Title: Macaca fascicularis non-specific serine/threonine protein kinase (SLK) [A0A2K5UDK9]

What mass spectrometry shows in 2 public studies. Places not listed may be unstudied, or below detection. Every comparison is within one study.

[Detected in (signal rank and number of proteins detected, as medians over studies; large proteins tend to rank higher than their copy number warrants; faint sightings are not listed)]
• cerebral cortex — no. 1400 of 5300 (1 study)
• spinal cord — no. 2200 of 5200 (1 study)

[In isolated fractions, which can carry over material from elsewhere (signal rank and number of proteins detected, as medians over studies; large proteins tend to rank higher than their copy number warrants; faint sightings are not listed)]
• cerebral cortex, synaptosomes — no. 1800 of 7900 (1 study)